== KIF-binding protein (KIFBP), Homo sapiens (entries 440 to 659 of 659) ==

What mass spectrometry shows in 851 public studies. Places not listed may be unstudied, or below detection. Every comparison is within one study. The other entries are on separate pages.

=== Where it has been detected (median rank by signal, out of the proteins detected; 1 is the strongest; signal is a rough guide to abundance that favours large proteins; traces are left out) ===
• SIG-M5 cells; #3100 of 5800 (1 study)
• Mono-Mac-6 cells; #3200 of 6000 (1 study)
• urothelial tumor cells; #2500 of 3700 (1 study)
• mature monocyte-derived dendritic cells (Homo sapiens with human herpesvirus 2); #2500 of 3800 (1 study)
• MOLT-4 cells; #3200 of 6100 (1 study)
• HK-2 cells (Homo sapiens with Severe acute respiratory syndrome coronavirus 2); #2700 of 4300 (1 study)
• left atrium; #3000 of 5300 (1 study)
• PSN1 cells; #3900 of 8900 (1 study)
• pancreatic islets; #3200 of 5800 (2 studies, 3000 to 3300)
• MCF10A cells; #3500 of 7200 (5 studies, 1800 to 4000)
• frontal cortex; #3000 of 5300 (2 studies, 2200 to 3800)
• HMy2.C1R cells; #3600 of 7700 (1 study)
• colorectal tumor; #3500 of 7000 (2 studies, 2200 to 4800)
• iPSC-derived macrophages; #3600 of 7200 (2 studies, 3200 to 3900)
• dentate gyrus; #2900 of 4900 (1 study)
• kidney cortex; #3300 of 6200 (1 study)
• entorhinal cortex; #2900 of 4800 (1 study)
• Ewing sarcoma cells; #3600 of 7300 (1 study)
• colorectal cancer organoids; #3300 of 6300 (2 studies, 3300 to 3400)
• SEM cells; #3800 of 8100 (1 study)
• A375R cells; #3200 of 5600 (1 study)
• Hep3B2.1-7 cells; #3500 of 6600 (1 study)
• stem cell-derived cardiomyocyte aggregates; #2700 of 4000 (1 study)
• pancreatic stroma; #3100 of 5300 (1 study)
• hepatic stellate cells; #3500 of 6400 (1 study)
• HPAC cells; #3400 of 6100 (1 study)
• SET-2 cells; #3300 of 5900 (1 study)
• DAOY cells; #3700 of 7000 (1 study)
• dermal lymphatic endothelial cells; #3000 of 4600 (1 study)
• SK-N-BE(2)-C cells; #3000 of 4700 (1 study)
• myotubes; #3100 of 4800 (1 study)
• CA1 region of hippocampus; #3200 of 5300 (1 study)
• colon goblet cells; #3700 of 6800 (1 study)
• KCNR cells; #4200 of 8700 (1 study)
• high-grade glioma; #3000 of 4600 (1 study)
• THP-1 macrophages (Homo sapiens with Vaccinia virus); #3800 of 7200 (1 study)
• cerebral cortex; #3300 of 5500 (4 studies, 1900 to 3700)
• low-grade serous ovarian carcinoma cell lines; #3400 of 5500 (1 study)
• EBC-1 cells; #3800 of 7100 (1 study)
• adrenal gland; #3800 of 6900 (2 studies, 3200 to 4400)
• KM12L4a cells; #3500 of 5600 (1 study)
• LPS141 cells; #3800 of 6600 (1 study)
• CD8+ CAR-T cells; #3700 of 6400 (1 study)
• exocrine pancreas parenchyma; #3600 of 5900 (1 study)
• exocrine pancreas; #3600 of 5800 (2 studies, 2900 to 4200)
• KM12 cells; #3800 of 6700 (1 study)
• THP-1 cells (Homo sapiens with Semliki Forest virus); #3300 of 4900 (1 study)
• LP-1 cells; #4300 of 8100 (1 study)
• PNT1A cells; #3500 of 5300 (1 study)
• H4 cells; #3400 of 5100 (1 study)
• cardiac organoids; #3900 of 6600 (1 study)
• intestinal epithelial cell monolayers; #3600 of 5500 (1 study)
• OCI-Ly1 cells; #4300 of 7900 (1 study)
• PEO1 cells; #3900 of 6300 (1 study)
• THP-1 macrophages; #3600 of 5500 (3 studies, 2200 to 3700)
• liver spheroids; #3800 of 5900 (1 study)
• enteroids; #3900 of 6300 (1 study)
• PL-21 cells; #3700 of 5700 (1 study)
• liver metastasis; #4100 of 7000 (1 study)
• bone marrow plasma cells; #3800 of 5900 (1 study)
• transplanted colon organoids; #4100 of 6700 (1 study)
• iPSC-derived dopaminergic neurons; #4600 of 8800 (1 study)
• patient-derived tumoroids; #4000 of 6600 (1 study)
• iPSC-derived midbrain progenitor cells; #4100 of 6700 (1 study)
• OV231 cells; #4300 of 7200 (1 study)
• CD4+ T cells; #4500 of 7700 (2 studies, 4000 to 4900)
• proximal tubular epithelial cells; #4100 of 6400 (1 study)
• lung adenocarcinoma cells; #4300 of 7100 (2 studies, 2900 to 5700)
• intestinal organoid monolayers (Homo sapiens with microbial community); #4100 of 6300 (1 study)
• HEL92.1.7 cells; #3900 of 5800 (1 study)
• Merkel cell carcinoma xenograft tumor (Homo sapiens with Mus musculus); #5300 of 11000 (1 study)
• HEL cells; #3800 of 5500 (1 study)
• induced hepatocytes; #4000 of 5900 (1 study)
• SK-MEL-2 cells; #4300 of 6600 (1 study)
• melanoma; #4500 of 7400 (2 studies, 4000 to 5100)
• leukemic stem/progenitor cells; #4900 of 7800 (1 study)
• pancreas; #4300 of 6200 (3 studies, 2100 to 4400)
• jejunal mucosa; #4400 of 6400 (1 study)
• CD34+ hematopoietic stem/progenitor cells; #4800 of 7000 (1 study)
• mobilized peripheral blood CD34+ cells; #5500 of 8300 (1 study)

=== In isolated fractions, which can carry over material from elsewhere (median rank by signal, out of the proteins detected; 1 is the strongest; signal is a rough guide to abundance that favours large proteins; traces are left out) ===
• fibroblasts, cytosol (Homo sapiens with Murine respirovirus); #620 of 5900 (1 study)
• NB-EBC1 cells, plasma membrane; #580 of 5000 (1 study)
• fibroblasts, cytosol; #640 of 6100 (1 study)
• HEK293 cells, cytosol; #490 of 3500 (1 study)
• MDA-MB-231 cells, sheddome supernatant; #440 of 2100 (1 study)
• HEK293 cells, soluble fraction; #950 of 4300 (1 study)
• HEK293 cells, nucleoplasm; #940 of 4000 (1 study)
• MDA-MB-231 cells, nucleus; #1100 of 4600 (1 study)
• spinal cord, synaptoneurosomes; #1200 of 5500 (1 study)
• MDA-MB-231 cells, culture medium; #880 of 3000 (1 study)
• LAPC-4 cells, extracellular vesicles; #1200 of 5600 (1 study)
• LS1034 cells, culture medium; #1400 of 5700 (1 study)
• K562 cells, NP-40-soluble fraction; #1500 of 5400 (1 study)
• HEK293F cells, cytoplasm; #1600 of 5700 (1 study)
• foreskin fibroblasts, cytoplasm; #1600 of 5900 (1 study)
• fibroblasts, organelles (Homo sapiens with Murine respirovirus); #1900 of 6700 (1 study)
• IMR-90 cells, soluble fraction; #2000 of 7100 (1 study)
• fibroblasts, organelles; #2000 of 6700 (1 study)
• engineered vascular tissue, ECM-enriched extract (guanidine); #2300 of 7800 (1 study)

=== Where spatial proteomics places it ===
• cytosol; U2OS cells, Flp-In 293 cells, HEK293 cells, SGBS adipocytes, SGBS preadipocytes, iNeurons, CFBE41o- cells

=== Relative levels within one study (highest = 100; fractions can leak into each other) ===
• pleura cancer cell lines 100, prostate cancer cell lines 83, kidney cancer cell lines 82, endometrium cancer cell lines 75, down to haematopoietic and lymphoid cancer cell lines 40
• T47D cells 100, SUM149PT cells 63, HCC1143 cells 62, MCF7 cells 58, down to BT-20 cells 44
• SUM185PE cells 100, MDA-MB-231 cells 71, BT-549 cells 70, HCC1599 cells 58, down to HCC1937 cells 38
• liver sinusoidal endothelial cells 100, hepatic stellate cells 33, hepatocytes 5
• RKO cells 100, induced pluripotent stem cells 75, HT-29 cells 53
• NB4 cells 100, ML-2 cells 94, RS4;11 cells 88, THP-1 cells 85, down to ME-1 cells 21
• SH-4 cells 100, RPMI-7951 cells 79, SK-MEL-1 cells 77, A375 cells 55, down to SK-MEL-3 cells 32
• HEK293T cells 100, CAL-33 cells 42, SK-N-AS cells 39, Jurkat cells 24
• RPE1 cells 100, HEK293T cells 73, HCT116 cells 64, U2OS cells 55
• HLE cells 100, HLF cells 77, HuH-1 cells 76, SNU-182 cells 63, down to Huh7 cells 24
• BLM cells 100, NCI-H2030 cells 85, MCF7 cells 83, A431 cells 79, down to Jurkat cells 24
• Panc 10.05 cells 100, PANC-1 cells 86, MIA PaCa-2 cells 28, SW1990 cells 26, down to HPAC cells 16
• HLE cells 100, HLF cells 77, HuH-1 cells 76, SNU-182 cells 63, down to PH5CM-LTb1 cells 24
• SK-OV-3 cells 100, NIH:OVCAR-3 cells 73, ES-2 cells 62, CaOV3 cells 53, down to KURAMOCHI cells 15
• fractions of neural stem cells: cytosol 100, whole 79, nucleus 42
• fractions of HEK293T cells: REEP5-positive ER membrane vesicles 100, whole 55, microsomes 36
• fractions of MDA-MB-231 cells: small extracellular vesicles 100, blebbisomes 60, motile vesicles 54, large extracellular vesicles 27

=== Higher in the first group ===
• adrenal gland tissue from children | adrenocortical tumour vs normal adrenal tissue | 1.8-fold (n=32)
• human BT-549 breast cancer cells vs human MCF-10A breast epithelial cells | BT-549 triple-negative breast cancer cells vs non-tumorigenic MCF-10A cells | 3.8-fold (n=9)
• human Calu-3 cells | SARS-CoV-2 infection (24 h) vs mock | 1.5-fold (n=3)
• human neocortex-derived neuroepithelial stem cell cultures | 120 days of differentiation vs undifferentiated stem cells | 12-fold (n=2)
• crude chromatin fraction of human HEK293 cells | heat shock vs control | 2.2-fold (n=3)
• crude chromatin fraction of human HEK293 cells | heat shock followed by recovery vs control | 1.7-fold (n=3)
• human HEK293T cells | cysteine-free medium vs complete medium (24 h) | 1.6-fold (n=4)
• human HEK293T cells | MG132 vs DMSO in cysteine-free medium | 2.1-fold (n=4)
• liver tissue from patients with hepatocellular carcinoma | hepatocellular carcinoma tumor vs adjacent non-tumor tissue | 1.8-fold (n=124)
• human MDA-MB-231 breast cancer cells vs human MCF-10A breast epithelial cells | MDA-MB-231 triple-negative breast cancer cells vs non-tumorigenic MCF-10A cells | 7.7-fold (n=9)
• human induced pluripotent stem cell-derived retinal pigment epithelium monolayers | 48 h after enzymatic dissociation vs undissociated monolayer | 1.3-fold (n=3)
• human SEM B-cell acute lymphoblastic leukemia cells carrying an auxin-inducible degron on CTCF | CTCF degradation by IAA (24 h) vs untreated | 1.3-fold (n=3)
• human SEM B-cell acute lymphoblastic leukemia cells carrying an auxin-inducible degron on CTCF | CTCF degradation by IAA (48 h) vs untreated | 1.4-fold (n=3)
• human U1 promonocytic cells latently infected with HIV-1 | prostratin vs untreated | 1.6-fold (n=3)

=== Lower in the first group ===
• human 1BR3-hTERT immortalized fibroblasts | 6 Gy irradiation (48 h) vs untreated, in PBRM1 knockout cells | 1.4-fold (n=2)
• human 22Rv1 prostate cancer cells expressing CRISPRi | PTGES3 CRISPRi knockdown vs control sgRNA | 2.3-fold (n=3)
• primary B cells isolated from human peripheral blood and cultured | EBV infection (2 days) vs uninfected | 1.4-fold (n=3)
• human cerebral organoids derived from stem cells | day 25 vs day 0 of differentiation | 1.3-fold (n=4)
• embryoid bodies differentiated from human hi12 iPSCs vs human hi12 induced pluripotent stem cells | embryoid bodies vs iPSCs | 1.4-fold (n=3)
• embryoid bodies differentiated from human H9 embryonic stem cells vs human H9 embryonic stem cells | embryoid body differentiation vs undifferentiated stem cells | 1.4-fold (n=3)
• embryoid bodies differentiated from human HS980 embryonic stem cells vs human HS980 embryonic stem cells | embryoid body differentiation vs undifferentiated stem cells | 1.4-fold (n=3)
• FACS-sorted erythroid cells from in vitro differentiation of human CD34+ hematopoietic stem and progenitor cells | orthochromatic stage vs polychromatophilic stage | 1.5-fold (n=4)
• human HEK293 cells | MRPS27 knockout vs wild type | 1.5-fold (n=4)
• human HEK293 cells | MRPS31 knockout vs wild type | 1.9-fold (n=4)
• human HEK293 wild-type cells | hypoxia (1% O2, 1 week) vs normoxia (21% O2) | 1.9-fold (n=3)
• human HMC3 microglial cells | narciclasine (24 h) vs DMSO | 1.7-fold (n=3)
• human hTERT RPE-1 retinal pigment epithelial cells | ionizing radiation-induced senescence vs proliferating cells | 1.6-fold (n=4)
• proliferative early-passage human IMR90 lung fibroblasts | Inflachromene (5 days) vs untreated | 1.6-fold (n=3)
• proliferative early-passage human IMR90 lung fibroblasts | serum starvation (0.01% FBS, 1 day) vs complete medium | 1.5-fold (n=3)
• human hiPSC-derived Ngn2-induced neurons vs human hiPSCs | Ngn2-induced neurons (18 days) vs hiPSCs | 1.7-fold (n=2)
• H9 human embryonic stem cells differentiating into induced neurons by NGN2 induction | day 4 vs day 0 of neuronal differentiation | 1.4-fold (n=2)
• H9 human embryonic stem cells differentiating into induced neurons by NGN2 induction | day 6 vs day 0 of neuronal differentiation | 1.6-fold (n=2)
• H9 human embryonic stem cells differentiating into induced neurons by NGN2 induction | day 8 vs day 0 of neuronal differentiation | 1.3-fold (n=2)
• H9 human embryonic stem cells differentiating into induced neurons by NGN2 induction | day 10 vs day 0 of neuronal differentiation | 1.4-fold (n=2)
• H9 human embryonic stem cells differentiating into induced neurons by NGN2 induction | day 12 vs day 0 of neuronal differentiation | 1.4-fold (n=2)
• human KOLF2.1J iPSCs differentiated into neurons in culture | day 10 of neuronal differentiation vs undifferentiated iPSCs | 1.8-fold (n=5)
• human KOLF2.1J iPSCs differentiated into neurons in culture | day 14 of neuronal differentiation vs undifferentiated iPSCs | 3.3-fold (n=5)
• human KOLF2.1J iPSCs differentiated into neurons in culture | day 21 of neuronal differentiation vs undifferentiated iPSCs | 3.7-fold (n=5)
• human KOLF2.1J iPSCs differentiated into neurons in culture | day 28 of neuronal differentiation vs undifferentiated iPSCs | 4.3-fold (n=5)
• human Ff-I01 iPSCs differentiated into hepatocyte-like cells in 2D culture | day 7 of differentiation vs day 0 iPSCs | 1.6-fold (n=3)
• human Ff-I01 iPSCs differentiated into hepatocyte-like cells in 2D culture | day 9 of differentiation vs day 0 iPSCs | 1.5-fold (n=3)
• human Ff-I01 iPSCs differentiated into hepatocyte-like cells in 2D culture | day 11 of differentiation vs day 0 iPSCs | 2.1-fold (n=3)
• human Ff-I01 iPSCs differentiated into hepatocyte-like cells in 2D culture | day 13 of differentiation vs day 0 iPSCs | 1.9-fold (n=3)
• human Ff-I01 iPSCs differentiated into hepatocyte-like cells in 2D culture | day 17 of differentiation vs day 0 iPSCs | 2-fold (n=2)
• human jejunal enteroids derived from adult stem cells | apical-out suspension culture vs Matrigel culture, both in differentiation medium for 6 days | 2-fold (n=4)
• immortalized human KM155C25 skeletal muscle satellite cells | differentiation day 1 (24 h) vs proliferating myoblasts (day -1) | 1.4-fold (n=3)
• immortalized human KM155C25 skeletal muscle satellite cells | differentiation day 2 (48 h) vs proliferating myoblasts (day -1) | 1.5-fold (n=3)
• immortalized human KM155C25 skeletal muscle satellite cells | differentiation day 3 (72 h) vs proliferating myoblasts (day -1) | 1.5-fold (n=3)
• immortalized human KM155C25 skeletal muscle satellite cells | differentiation day 4 (96 h) vs proliferating myoblasts (day -1) | 1.5-fold (n=3)
• human MCF7 breast cancer cells | tamoxifen-resistant (TAMR) vs parental, both serum-starved and unstimulated | 1.5-fold (n=3)
• human MDA-MB-231 breast cancer cells | palbociclib (7 days) vs DMSO, in serum-containing medium | 1.4-fold (n=2)
• human MDA-MB-231 breast cancer cells | palbociclib (7 days) vs DMSO, serum-free medium for the last 24 h | 1.5-fold (n=3)
• human MHH-ES-1 Ewing sarcoma cells with doxycycline-inducible EWSR1-FLI1 shRNA | doxycycline-induced EWSR1-FLI1 knockdown vs untreated | 1.8-fold (n=3)
• human PaTu-8902 pancreatic cancer cells | 5 uM brequinar (7 days) vs DMSO | 1.6-fold (n=3)
• single human PC3 prostate cancer cells | cisplatin-induced drug-resistant cells vs parental | 3.4-fold (n=72)
• human SH-SY5Y neuroblastoma cells | retinoic acid (7 days) vs vehicle | quantified only in vehicle 7 d (n=3)
• human SH-SY5Y neuroblastoma cells | differentiation for 10 days vs undifferentiated, wild type | 1.8-fold (n=3)
• human pluripotent stem cells differentiating into cerebral organoids | 4 days vs 0 min of differentiation | 1.4-fold (n=4)
• patient-derived SU-DIPGXIII diffuse midline glioma cells | FB23-2 (8 µM, 24 h) vs DMSO | 2.6-fold (n=3)
• human U-2 OS osteosarcoma cells | CPSF6 knockdown vs non-silencing control, both at 37 °C | 1.6-fold (n=4)
• human U-2 OS osteosarcoma cells | CPSF6 knockdown vs non-silencing control, both at 39 °C | 1.6-fold (n=4)
• human UM-Chor1 chordoma cells expressing Cas9 | TBXT-inhibiting DARPin D4 vs control DARPin E3_5, both with non-targeting sgRNA | 1.5-fold (n=3)

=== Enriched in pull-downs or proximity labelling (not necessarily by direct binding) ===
• streptavidin pull-downs of biotinylated ubiquitin probes from human cell lysate | Ub-ADPr probe pull-down vs Ub75 control probe, without H2O2 | quantified only in Ub-ADPr no H2O2 (n=3)
• streptavidin pull-downs of mitochondrial fractions from human cultured cells expressing TurboID (BF) fusions | ATP5A pull-down vs mitochondrial-targeted control, empty vector, DMSO | 2.2-fold (n=3)
• anti-FLAG pull-downs from human HEK Flp-In T-REx 293 cells | N-terminally FLAG-HA-tagged FAM98A pull-down vs parental cells without construct | 6.8-fold (n=3)
• anti-FLAG pull-downs from human HEK Flp-In T-REx 293 cells | C-terminally FLAG-HA-tagged FAM98A pull-down vs parental cells without construct | 16-fold (n=3)
• Strep-Tactin pull-downs from human HEK293 Flp-In T-REx cells stably expressing Strep-HA tagged bait proteins | PP1alpha pull-down vs GFP alone | quantified only in PP1alpha bait (n=3)
• APEX2 proximity-labelling streptavidin pull-downs from human HEK293 Flp-In T-REx cells | APEX2-ULK1 vs APEX2 alone, both with non-targeting siRNA | 3.4-fold (n=3)
• GFP-Trap pull-downs from human HEK293 cells overexpressing EGFP-tagged constructs | EGFP-MAST1 truncation mast27 pull-down vs EGFP alone | quantified only in MAST1 trunc 27 (n=3)
• streptavidin pull-downs of biotinylated proteins from human HEK293 DPP9 knockout Flp-In T-REx cells | HA-miniTurboID-DPP9 S730A pull-down vs cells without bait, both with thapsigargin | quantified only in mTB-DPP9 S730A bait (n=2)
• anti-HA immunoprecipitates from human HEK293 Flp-In T-REx FAM136A knockout cells grown on glucose | HA-CCDC127 pull-down vs mock, both in FAM136A knockout cells | quantified only in HA-CCDC127 (n=4)
• anti-GFP pull-downs from human HEK293T cells transiently expressing split-Venus fragments | FAM134C homodimer pull-down vs Venus fragments alone | quantified only in FAM134C homodimer (n=3)
• BioID2 streptavidin pull-downs from human HEK293T cells | BioID2-LRRK2 pull-down vs BioID2 tag alone | quantified only in BioID2-LRRK2 (n=9)
• RNA-binding protein pull-downs from human Jurkat T cells co-incubated with EVs from RBE cells | EV RNA-tagged pull-down vs control, 3 h co-incubation | quantified only in EV RNA 3 h (n=3)
• anti-HSP27 immunoprecipitations from human LNCaP prostate cancer cells | HSP27 immunoprecipitation vs beads-only control | 5.7-fold (n=3)
• StcE E447D mucin pull-downs from human OVCAR-3 ovarian cancer cell lysate vs human OVCAR-3 ovarian cancer cell lysate | StcE E447D pull-down vs unenriched lysate | 15-fold (n=3)
• anti-HSP27 immunoprecipitations from human PNT1A non-malignant prostate epithelial cells | HSP27 immunoprecipitation vs beads-only control | 4-fold (n=3)
• anti-GFP pull-downs from human hTERT-RPE1 WDR34-knockout cells stably expressing GFP-tagged proteins | GFP-WDR34 full-length pull-down vs GFP alone | 4.2-fold (n=2)
• GFP-Trap pull-downs from human RPE1 WDR34 knockout cells stably expressing GFP-tagged proteins | GFP-WDR34 wild type pull-down vs GFP alone | 3-fold (n=2)
• APEX2 proximity-labelling streptavidin pull-downs from human U2OS Flp-In T-REx cells expressing mitochondria-anchored FRB-FIS1 | APEX2-ULK1-K46I vs APEX2 alone, both tethered to mitochondria | 3-fold (n=3)

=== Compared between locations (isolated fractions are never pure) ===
• Homo sapiens A549 cells | late vs early endosomes, infected without amphotericin B | 1.6-fold higher (n=3)
• Homo sapiens CD4+ T cells | membrane/organelle fraction vs cytosol, resting cells | 2.3-fold higher (n=3)
• Homo sapiens cultured cells | nucleus vs cytoplasm in mock-infected cells | 1.7-fold lower (n=4)
• laser-microdissected epithelial cells from human fallopian tube lesions and high-grade serous carcinoma | FOXJ1-positive vs FOXJ1-negative epithelium | 1.5-fold higher (n=25)
• Homo sapiens foreskin fibroblasts | nuclear vs cytoplasmic fraction, mock-infected | 4.2-fold lower (n=3)
• Homo sapiens HEK293F cells | nuclear fraction vs cytoplasmic fraction | 3.3-fold lower (n=4)
• human HEK293T cells expressing cleavable epitope-tagged REEP5 | microsomes vs cell lysate | 1.5-fold lower (n=3)
• human HEK293T cells expressing cleavable epitope-tagged SEC61b | microsomes vs cell lysate | 1.5-fold lower (n=3)
• Homo sapiens | hepatic stellate cells vs hepatocytes | 6.9-fold higher (n=3)
• Homo sapiens | HepG2 cells vs PH5CH hepatocytes | 1.6-fold lower (n=3)
• Homo sapiens | HLE cells vs PH5CH hepatocytes | 2-fold higher (n=3)
• Homo sapiens | HT-29 cells vs iPSCs | 1.4-fold lower (n=3)
• Homo sapiens | Huh-7 Lunet hepatoma cells vs HEK293 cells | quantified only in HEK293 (n=4)
• Homo sapiens | hiPS cells vs HEK293 cells, both carrying inducible KRAB-dCas9 | 2.9-fold lower (n=3)
• Homo sapiens | KURAMOCHI vs OVSAHO cells | 3-fold lower (n=6)
• Homo sapiens | KURAMOCHI vs NIHOVCAR3 cells | 5-fold lower (n=6)
• Homo sapiens | KURAMOCHI vs CAOV3 cells | 3.7-fold lower (n=6)
• Homo sapiens | liver sinusoidal endothelial cells vs hepatocytes | 20-fold higher (n=3)
• Homo sapiens | MCF-7 vs HEK293 cells | 2.8-fold lower (n=3)
• extracellular vesicles from human MDA-MB-231 breast cancer cells | MoVes vs small EVs | 1.8-fold lower (n=3)
• human neural stem cells | nucleus vs whole cell input | 1.7-fold lower (n=4)
• human neural stem cells | nucleus vs cytosol | 2.1-fold lower (n=4)
• Homo sapiens | islets vs exocrine tissue, non-pregnant | 1.8-fold higher (n=6)